**RAD4, DNA repair protein RAD4 in Saccharomyces cerevisiae**

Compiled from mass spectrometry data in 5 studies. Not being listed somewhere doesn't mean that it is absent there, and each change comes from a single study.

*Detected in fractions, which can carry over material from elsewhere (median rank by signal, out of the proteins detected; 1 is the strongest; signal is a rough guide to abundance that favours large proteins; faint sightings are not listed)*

cultured cells, chromatin | no. 1100 of 4300 (2 studies, 1000 to 1200)

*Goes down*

Zeocin vs untreated, in wild-type cells, in chromatin fraction of alpha-factor G1-arrested Saccharomyces cerevisiae cells: 2.2-fold (n=3)
atg13 deletion vs wild type, both under nitrogen starvation, in Saccharomyces cerevisiae W303-derived yeast cells: 1.7-fold (n=3)
atg13 pho81 double deletion vs wild type, both under nitrogen starvation, in Saccharomyces cerevisiae W303-derived yeast cells: 1.7-fold (n=3)

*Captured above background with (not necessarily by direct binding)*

eGFP-Atg8 pull-down (wild-type Ede1) vs untagged control, in anti-GFP pull-downs from rapamycin-treated Saccharomyces cerevisiae cells: quantified only in Atg8 with Ede1 (n=4)

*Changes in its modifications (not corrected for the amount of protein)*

T677 phosphorylation (P14736): nitrogen starvation vs exponential growth, wild type, in Saccharomyces cerevisiae wild-type cells grown in synthetic dextrose complete medium: 1.8-fold lower (n=6)